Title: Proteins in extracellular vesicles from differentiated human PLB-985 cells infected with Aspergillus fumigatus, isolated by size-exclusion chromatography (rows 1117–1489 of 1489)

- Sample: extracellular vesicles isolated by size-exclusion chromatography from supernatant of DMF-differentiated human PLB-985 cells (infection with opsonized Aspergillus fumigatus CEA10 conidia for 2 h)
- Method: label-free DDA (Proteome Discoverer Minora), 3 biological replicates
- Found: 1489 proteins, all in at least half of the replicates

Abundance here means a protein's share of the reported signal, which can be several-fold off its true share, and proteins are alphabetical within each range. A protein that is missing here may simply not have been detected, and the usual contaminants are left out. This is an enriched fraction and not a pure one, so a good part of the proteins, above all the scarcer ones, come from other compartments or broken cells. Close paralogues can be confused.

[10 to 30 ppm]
gene	matched_species
ACSL3	Homo sapiens
ADCY7	Homo sapiens
AK1	Homo sapiens
AP2A2	Homo sapiens
BAG2	Homo sapiens
BCAP31	Homo sapiens
catB	Aspergillus fumigatus
COPS3	Homo sapiens
DPP9	Homo sapiens
EHD4	Homo sapiens
ESYT2	Homo sapiens
ETF1	Homo sapiens
GALNT2	Homo sapiens
GLIPR1	Homo sapiens
hCG_2039566	Homo sapiens
LY75	Homo sapiens
MAN2B2	Homo sapiens
PAFAH1B3	Homo sapiens
PDHA1	Homo sapiens
PIP4P2	Homo sapiens
PLBD2	Homo sapiens
PPA2	Homo sapiens
PRSS1	Homo sapiens
PSMC6	Homo sapiens
PYGB	Homo sapiens
RAB5A	Homo sapiens
SEC24C	Homo sapiens
SEC31A	Homo sapiens
SLC25A5	Homo sapiens
SUCLG2	Homo sapiens
TAOK1	Homo sapiens
THEMIS2	Homo sapiens
TMEM50A	Homo sapiens
TTLL12	Homo sapiens
UCHL3	Homo sapiens
VPS26A	Homo sapiens

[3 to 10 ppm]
symbol	matched_species
ABCC4	Homo sapiens
ABCF1	Homo sapiens
ACAA1	Homo sapiens
ACAP1	Homo sapiens
ACAP2	Homo sapiens
ADPGK	Homo sapiens
AFUA_1G13670	Aspergillus fumigatus
AFUA_4G06910	Aspergillus fumigatus
AFUA_4G09600	Aspergillus fumigatus
AFUA_5G10550	Aspergillus fumigatus
AFUA_8G05020	Aspergillus fumigatus
AGL	Homo sapiens
AGPS	Homo sapiens
AIFM1	Homo sapiens
ALAD	Homo sapiens
ALDH9A1	Homo sapiens
AMPD2	Homo sapiens
AP3B1	Homo sapiens
APBB1IP	Homo sapiens
APIP	Homo sapiens
APPL1	Homo sapiens
ARAP1	Homo sapiens
ARHGAP30	Homo sapiens
ARHGAP4	Homo sapiens
ARL15	Homo sapiens
ARL3	Homo sapiens
ARPC5L	Homo sapiens
ARRB2	Homo sapiens
ARSB	Homo sapiens
ATG3	Homo sapiens
ATP11B	Homo sapiens
ATP2A2	Homo sapiens
ATP5PB	Homo sapiens
ATP5PD	Homo sapiens
ATP6V1H	Homo sapiens
ATPSF0	Homo sapiens
bglL	Aspergillus fumigatus
BOLA2	Homo sapiens
BPNT1	Homo sapiens
BTK	Homo sapiens
BZW1	Homo sapiens
C1QBP	Homo sapiens
CARS1	Homo sapiens
CBLB	Homo sapiens
CCDC88B	Homo sapiens
CDK1	Homo sapiens
CLDND1	Homo sapiens
COPB1	Homo sapiens
COPS2	Homo sapiens
COPS6	Homo sapiens
COPS7B	Homo sapiens
COPS8	Homo sapiens
COPZ1	Homo sapiens
CORO7	Homo sapiens
CRKL	Homo sapiens
CRLF3	Homo sapiens
CTPS1	Homo sapiens
DCK	Homo sapiens
DDX1	Homo sapiens
DDX21	Homo sapiens
DDX6	Homo sapiens
DLAT	Homo sapiens
DOK2	Homo sapiens
DRG1	Homo sapiens
DUT	Homo sapiens
DYNC1LI1	Homo sapiens
DYNLL2	Homo sapiens
EFR3A	Homo sapiens
EIF3K	Homo sapiens
EIF4E	Homo sapiens
ELMO2	Homo sapiens
EPHX1	Homo sapiens
ERLIN2	Homo sapiens
ETFA	Homo sapiens
ETFB	Homo sapiens
EXOC4	Homo sapiens
EXOC5	Homo sapiens
EXOC7	Homo sapiens
FDFT1	Homo sapiens
FEN1	Homo sapiens
FKBP5	Homo sapiens
GAPT	Homo sapiens
GATD3B	Homo sapiens
GCN1	Homo sapiens
GDI1	Homo sapiens
GET3	Homo sapiens
GLG1	Homo sapiens
GLRX3	Homo sapiens
GMDS	Homo sapiens
GPS1	Homo sapiens
GSS	Homo sapiens
GUSB	Homo sapiens
H2AC20	Homo sapiens
H2AX	Homo sapiens
H3-3A	Homo sapiens
HDAC1	Homo sapiens
HNRNPA3	Homo sapiens
HSD17B10	Homo sapiens
HSPH1	Homo sapiens
IGF2BP3	Homo sapiens
IMMT	Homo sapiens
IMPDH1	Homo sapiens
JAK1	Homo sapiens
JUP	Homo sapiens
KHSRP	Homo sapiens
KLC1	Homo sapiens
LANCL1	Homo sapiens
LONP1	Homo sapiens
LRPAP1	Homo sapiens
LRRC47	Homo sapiens
LUC7L3	Homo sapiens
MAP2K1	Homo sapiens
MAP4K4	Homo sapiens
MAPKAPK3	Homo sapiens
MBL2	Homo sapiens
MCCC1	Homo sapiens
MCM2	Homo sapiens
MCM5	Homo sapiens
MCM6	Homo sapiens
ME2	Homo sapiens
MECP2	Homo sapiens
MLEC	Homo sapiens
MPST	Homo sapiens
MT-CO2	Homo sapiens
MTAP	Homo sapiens
NMT1	Homo sapiens
NUDT5	Homo sapiens
PAFAH1B2	Homo sapiens
pep2	Aspergillus fumigatus
PGLS	Homo sapiens
PGRMC2	Homo sapiens
PIP4K2A	Homo sapiens
PLD1	Homo sapiens
PLXNC1	Homo sapiens
PM20D2	Homo sapiens
PMPCA	Homo sapiens
PMPCB	Homo sapiens
PPCS	Homo sapiens
PPM1A	Homo sapiens
PPP1CC	Homo sapiens
PPP1R7	Homo sapiens
PPP6C	Homo sapiens
PRPF40A	Homo sapiens
PRRC1	Homo sapiens
PSMD1	Homo sapiens
PSMD12	Homo sapiens
PSMD7	Homo sapiens
PSME2	Homo sapiens
PSME3	Homo sapiens
PSMG1	Homo sapiens
PTPN7	Homo sapiens
PTPRE	Homo sapiens
RAB33B	Homo sapiens
RAB4A	Homo sapiens
RAD50	Homo sapiens
RANGAP1	Homo sapiens
RAP1GDS1	Homo sapiens
RASAL3	Homo sapiens
RBM39	Homo sapiens
RO60	Homo sapiens
RPL38	Homo sapiens
RPS21	Homo sapiens
RPS6KA1	Homo sapiens
RRAGC	Homo sapiens
RRAS	Homo sapiens
RRM1	Homo sapiens
S100A12	Homo sapiens
S100P	Homo sapiens
SAE1	Homo sapiens
SAMHD1	Homo sapiens
SAR1A	Homo sapiens
SCRIB	Homo sapiens
SDCBP	Homo sapiens
SEC13	Homo sapiens
SEC23B	Homo sapiens
SEC61B	Homo sapiens
SERINC1	Homo sapiens
SF3A3	Homo sapiens
SF3B1	Homo sapiens
SF3B2	Homo sapiens
SFXN1	Homo sapiens
SGTA	Homo sapiens
SH3GLB1	Homo sapiens
SLC25A10	Homo sapiens
SLC29A1	Homo sapiens
SLC35A4	Homo sapiens
SLC4A2	Homo sapiens
SMC1A	Homo sapiens
SMCHD1	Homo sapiens
SMS	Homo sapiens
SNRPA1	Homo sapiens
SNX1	Homo sapiens
SNX27	Homo sapiens
SNX3	Homo sapiens
SPCS1	Homo sapiens
SRPRA	Homo sapiens
SRPRB	Homo sapiens
SRRT	Homo sapiens
SSR1	Homo sapiens
SSR4	Homo sapiens
STIM1	Homo sapiens
STK38	Homo sapiens
STRAP	Homo sapiens
SUCLA2	Homo sapiens
SUCLG1	Homo sapiens
TARDBP	Homo sapiens
TBC1D10C	Homo sapiens
TBCB	Homo sapiens
TBXAS1	Homo sapiens
TCIRG1	Homo sapiens
TECR	Homo sapiens
TFAM	Homo sapiens
THOC2	Homo sapiens
THRAP3	Homo sapiens
TMPO	Homo sapiens
TNFRSF1B	Homo sapiens
TOR1AIP1	Homo sapiens
TPM4	Homo sapiens
TRIM21	Homo sapiens
TSPO	Homo sapiens
TUBA1A	Homo sapiens
TUBB6	Homo sapiens
TYK2	Homo sapiens
U2AF1	Homo sapiens
UBA6	Homo sapiens
USO1	Homo sapiens
VDAC3	Homo sapiens
VPS26B	Homo sapiens
VPS28	Homo sapiens
VPS36	Homo sapiens
WDR77	Homo sapiens
WIPF1	Homo sapiens
YKT6	Homo sapiens

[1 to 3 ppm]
gene_name	organism
ACOT7	Homo sapiens
ACSL1	Homo sapiens
ADAR	Homo sapiens
ADD1	Homo sapiens
ADD3	Homo sapiens
AFUA_5G03020	Aspergillus fumigatus
AIMP2	Homo sapiens
ANP32E	Homo sapiens
ARHGAP9	Homo sapiens
ATAD3A	Homo sapiens
ATP5MF-PTCD1	Homo sapiens
BRI3BP	Homo sapiens
CBR3	Homo sapiens
CLINT1	Homo sapiens
CLU	Homo sapiens
CPOX	Homo sapiens
CPT1A	Homo sapiens
CSDE1	Homo sapiens
DKC1	Homo sapiens
DNAJC7	Homo sapiens
DTYMK	Homo sapiens
EIF3I	Homo sapiens
EIF3M	Homo sapiens
EIF4G1	Homo sapiens
FAM120A	Homo sapiens
FBL	Homo sapiens
GCLC	Homo sapiens
GLMN	Homo sapiens
GMFB	Homo sapiens
GMIP	Homo sapiens
GPX4	Homo sapiens
KIF23	Homo sapiens
KPNA3	Homo sapiens
LBR	Homo sapiens
LRRC59	Homo sapiens
MAP2K2	Homo sapiens
MATR3	Homo sapiens
MCM3	Homo sapiens
mns1B	Aspergillus fumigatus
MYG1	Homo sapiens
NADK2	Homo sapiens
NOMO3	Homo sapiens
NOP58	Homo sapiens
NRAS	Homo sapiens
PRDX2	Homo sapiens
PSMD4	Homo sapiens
PSTPIP2	Homo sapiens
PTGS1	Homo sapiens
PTP4A1	Homo sapiens
PTPA	Homo sapiens
RASSF2	Homo sapiens
RTCA	Homo sapiens
SEC11A	Homo sapiens
SH3BP1	Homo sapiens
SMAP2	Homo sapiens
SRP68	Homo sapiens
STT3A	Homo sapiens
SUMF2	Homo sapiens
TIAL1	Homo sapiens
TIPRL	Homo sapiens
TMCO1	Homo sapiens
TRAP1	Homo sapiens
TUBA1C	Homo sapiens
UBR4	Homo sapiens
UQCRC1	Homo sapiens
USP7	Homo sapiens
USP9X	Homo sapiens
XPO7	Homo sapiens
XPOT	Homo sapiens

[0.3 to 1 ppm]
- AAA
- ACAD9
- ANXA2
- ARSA
- CAMK1
- CAMK2B
- CCAR2
- CHCHD3
- COPG2
- DCTN1
- EIF2S2
- EIF4A2
- EXOC3
- FAF2
- G3BP1
- GAPVD1
- GLS
- IARS2
- MFSD10
- MIX23
- NASP
- NCBP1
- NPM3
- OSBPL8
- SAR1B
- SEC63
- SEMG1
- SNX2
- TRIM28

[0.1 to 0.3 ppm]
- COG3
- COMT
- EIF4G2
- GMPS
- SCPEP1

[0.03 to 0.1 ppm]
- HNRNPH2